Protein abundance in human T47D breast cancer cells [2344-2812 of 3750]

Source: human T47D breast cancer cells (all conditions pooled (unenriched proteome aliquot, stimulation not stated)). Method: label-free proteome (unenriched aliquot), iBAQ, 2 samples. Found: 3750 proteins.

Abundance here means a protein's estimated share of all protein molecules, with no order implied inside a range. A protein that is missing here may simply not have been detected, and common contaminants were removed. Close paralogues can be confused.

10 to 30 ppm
* ABRAXAS2
* ACAA1
* ACBD6
* ACSF3
* ACSS1
* ACSS3
* ADPGK
* ADPRS
* AKT2
* ALDH1B1
* ALG13
* ALG5
* ALKBH5
* AMDHD2
* ANXA3
* ANXA4
* AP2A2
* APOE
* ARL15
* ARMC8
* ARRDC1
* ASCC1
* ASF1A
* ASH2L
* ATAD1
* ATAD3A/ATAD3B
* ATG5
* ATG7
* B4GALT1
* B4GALT4
* BAG1
* BAIAP2L1
* BCL2L13
* BCS1L
* BIRC6
* BRCC3
* BRK1
* CAPN2
* CASP6
* CBR3
* CBS
* CCNB2
* CCNK
* CD44
* CDC34
* CDKN2AIP
* CDKN2AIPNL
* CETN2
* CHCHD3
* CHID1
* CHMP7
* CIAO3
* CLASP2
* CLNS1A
* CLPB
* CMAS
* CNOT11
* CNOT6L/CNOT6
* CNOT9
* COG2
* COLGALT1
* COQ6
* CORO7
* CPNE1
* CPOX
* CPSF3
* CRBN
* CREG1
* CRELD2
* CRTAP
* CRYL1
* CSTF2T
* CUL1
* DCTD
* DDR1
* DDX18
* DENR
* DFFA
* DHODH
* DHPS
* DHX38
* DIS3
* DMAC2L
* DNAJC10
* DNAJC13
* DRG2
* DSN1
* DUT
* ECE1
* EDC4
* EIF2B5
* EIF6
* ELMOD2
* EMC3
* ENO2
* ENPP4
* EPB41L1
* EPPK1
* EPS15
* ERAL1
* ERAP1
* ERC1/ERC2
* ERGIC2
* ERLIN1
* ERO1B
* EVL
* EXOC1
* EXOC8
* FAM107B
* FAM98A
* FAS
* FCSK
* FDFT1
* FEZ2
* FLAD1
* FLOT2
* FMN1
* FNBP4
* FSCN1
* FTO
* GAA
* GALK2
* GALNT6
* GCA
* GCDH
* GGA3
* GLMN
* GMPPB
* GNA13
* GNAI2
* GOLGA3
* GOLGB1
* GOLM1
* GON7
* GPX4
* GRWD1
* GTF2E1
* GTF2E2
* GYS1
* HACD2
* HAGH
* HEBP1
* HEXIM1
* HIP1
* HNRNPUL2
* HSD17B7
* HSPA4L
* IGF2R
* INPPL1
* ITGA3
* ITGA6
* ITGB4
* JPT2
* KCTD15
* KEAP1
* KIF13B
* KIF21A
* KIF2A
* KITLG
* LAMB1
* LEO1
* LIG1
* LIMA1
* LRRC40
* LUC7L3
* MAIP1
* ME1
* ME2
* METTL1
* METTL26
* MIA3
* MIPEP
* MON2
* MOV10
* MPST
* MPZL1
* MRI1
* MRPL10
* MRPL13
* MRPL40
* MRPS5
* MTFR1L
* MTX1
* MVP
* MX1
* MYADM
* MYO1B
* MYO5C
* NAGLU
* NCAPG
* NCBP2
* NCEH1
* NCKAP1
* NDUFAF1
* NDUFAF2
* NDUFB4
* NIPSNAP2
* NISCH
* NLRP2
* NME3
* NOC3L
* NRBF2
* NUDT2
* NUMBL
* NUP153
* NUP58
* NUP93
* NUSAP1
* OARD1
* OGFR
* OGT
* OSBPL8
* OXCT1
* PCMTD1
* PCYT2
* PDIA5
* PDLIM7
* PDS5A
* PDS5B
* PFKFB3
* PGRMC2
* PHAX
* PHF6
* PIK3CB
* PIK3R4
* PIP4K2A
* PITPNB
* PKN1
* PKP3
* PLCG1
* PLIN2
* PLOD1
* PLXNB2
* PMS2
* POLB
* POU2F1/POU2F3
* PPIE
* PPM1H
* PPP1CB
* PPP1R13B
* PPP4R3A
* PREPL
* PRIM1
* PRPF31
* PRPF6
* PRPSAP2
* PSMD10
* PTCD3
* PTPN12
* PTPN6
* PYCR3
* QRSL1
* QSOX2
* RAB23
* RABGAP1
* RABGGTA
* RALGPS2
* RAP1A
* RAVER1
* RBM47
* RHPN2/RHPN2P1
* RIPK1
* RNF14
* RNF20
* RNF40
* RPP30
* RPS6KA1
* RPS6KA5
* RRP12
* RTL8C/RTL8A/RTL8B
* RTN2
* SBNO1
* SCARB2
* SCO1
* SCRIB
* SCRN2
* SEC24D
* SEC61B
* SETD3
* SGK3
* SH3BP1
* SHC1
* SHOC2
* SIL1
* SKIC3
* SLC25A22
* SLC39A6
* SLC44A2
* SLFN5
* SLK
* SNAP23
* SNRPB2
* SNW1
* SPTLC2
* SQSTM1
* SRA1
* STAT5B/STAT5A
* STIM1
* STRIP1
* STRN3
* STT3A
* STT3B
* SYNGR2
* TAF7
* TAOK3
* TBL2
* TCOF1
* TERF2IP
* THUMPD3
* TJP2
* TJP3
* TLE3
* TM9SF4
* TMED3
* TMEM126A
* TMEM43
* TNPO2
* TOLLIP
* TOM1L2
* TOMM22
* TRADD
* TRAF2
* TRAPPC1
* TRAPPC3
* TRAPPC5
* TRIM29
* TRIM47
* TRMT112
* TRMT61A
* TSN
* TSR1
* TUBA4A
* TUBB2A/TUBB2B
* TUBGCP2
* TVP23B/TVP23C
* UAP1
* UCHL1
* UHRF1
* UQCR10
* USE1
* USP47
* UTRN
* VPS11
* VPS36
* VPS39
* VPS4B
* WASF2
* WASL
* WDHD1
* WDR48
* WDR77
* WFS1
* XPNPEP3
* XRCC1
* ZC3H15
* ZC3HAV1
* ZFYVE19
* ZNF385A

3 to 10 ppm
* AASDHPPT
* ACBD5
* ACTR10
* ADAR
* ADNP
* AGFG1
* ALDH1A3
* ALDH3A1
* AP1G2
* ARFGEF1
* BCAR1
* BDH2
* BMS1
* CDC25C
* CDC42BPB
* CDK16
* CHMP1B
* CKS2
* COPS8
* CPVL
* CTR9
* DDX24
* DHRS1
* DTD1
* DUS2
* EEFSEC
* EMC4
* EVPL
* GALC
* GPSM2
* GTF3C4
* HDHD3
* HIRIP3
* IK
* IPO8
* IRGQ
* IWS1
* KIF2C
* LBR
* LETMD1
* LNPK
* LRCH3
* LSG1
* MAD2L1
* MAPK9
* METTL3
* MRPS18A
* MTMR1
* MYBBP1A
* MYO1E
* NAA35
* NAT10
* NCAPH
* NDUFB8
* NFKB2
* NFYA
* NPEPL1
* NRBP1
* NUDT16
* NUF2
* NUMA1
* OCIAD2
* OCLN
* OPTN
* OXR1
* PALS1
* PANX1
* PDPR
* PEF1
* PLCB3
* POLD1
* POLD3
* POLR1C
* PPAT
* PPFIBP1
* PPP3CA
* PREB
* PRKAB1
* PTK7
* PTMA
* PUS1
* RAB27A
* RAB31
* RANBP3
* RBIS
* RBSN
* RMND1
* RWDD1
* SIGMAR1
* SLC35E1
* SLC35F2
* SMPD4
* SNX4
* SPIN1
* SRSF11
* STK10
* STRN
* THOC2
* THTPA
* TPP1
* UBIAD1
* VAV2
* VPS33A
* VPS33B
* WAC
* WBP11
* WNK1
* WRNIP1
* XPO7
* YME1L1
* ZRANB2